Liver mitochondria of high-fat-diet versus chow-fed mice

Male C57BL/6N mice were fed either standard chow or a 60% fat diet for twelve weeks, receiving vehicle by oral gavage during the last four. Liver mitochondria were purified on a Percoll density gradient and analysed by label-free proteomics.

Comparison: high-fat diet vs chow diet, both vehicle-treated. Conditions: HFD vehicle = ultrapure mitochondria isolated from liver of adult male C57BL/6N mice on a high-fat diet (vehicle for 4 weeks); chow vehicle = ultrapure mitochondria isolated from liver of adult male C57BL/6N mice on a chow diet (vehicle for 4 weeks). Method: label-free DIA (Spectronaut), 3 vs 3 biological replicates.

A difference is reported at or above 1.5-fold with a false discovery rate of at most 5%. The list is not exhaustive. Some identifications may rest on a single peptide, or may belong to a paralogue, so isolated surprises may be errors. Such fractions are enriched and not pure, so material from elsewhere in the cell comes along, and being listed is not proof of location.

Of 2394 proteins tested, 21 were higher and 18 lower in “HFD vehicle” than in “chow vehicle”.

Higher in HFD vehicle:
gene	fold
Saraf	5.5×
Rbp4	4.1×
Vnn1	3.7×
Abcd2	3.6×
Trim14	2.4×
Uqcc3	2.3×
Apoe	2.3×
Hsd17b6	2.2×
Cmbl	2.2×
Kyat3	2.1×
Acot3	1.9×
Decr2	1.8×
Abhd14b	1.7×
Aldh3a2	1.7×
Gstk1	1.6×
Agxt2	1.6×
Acat1	1.6×
Agxt	1.6×
Ldha	1.6×
Gucy2g	1.5×
Vwa8	1.5×

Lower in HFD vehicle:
symbol	fold
Cyp3a11	8.4×
Acacb	7.5×
Fabp5	7.5×
Scd1	5.6×
Ugt1a5	2.7×
Nat8f5	2.5×
Cyp4a12a	2.5×
Ces2c	2.4×
Ctsf	2.3×
Dhcr24	2×
Ces2a	2×
Cyp2c40	2×
Cyp2c68	1.9×
Gba1	1.8×
Mup2	1.8×
Ethe1	1.7×
Ugt2b35	1.7×
Ephx1	1.7×

The fatty acid synthesis enzymes Scd1 and Acacb and the fatty acid-binding protein Fabp5 are lower on the high-fat diet, consistent with suppression of de novo fatty acid synthesis when fat is supplied in the food, while apolipoprotein Apoe is higher. Several proteins that are not mitochondrial, such as cytochrome P450s and UDP-glucuronosyltransferases, reflect endoplasmic reticulum that co-purifies with the mitochondria.